SUPT6H Transcription elongation factor spt6, Chlorocebus sabaeus [A0A0D9R487]

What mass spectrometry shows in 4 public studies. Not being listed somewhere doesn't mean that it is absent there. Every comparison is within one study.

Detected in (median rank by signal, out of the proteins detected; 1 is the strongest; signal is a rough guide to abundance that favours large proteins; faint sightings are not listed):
- Vero E6 cells — rank 1500 of 5100 (2 studies, 1300 to 1700)
- Vero E6 cells (Chlorocebus sabaeus with Severe acute respiratory syndrome coronavirus 2) — rank 1500 of 4400 (3 studies, 820 to 1500)
- COS-7 cells — rank 2500 of 7900 (1 study)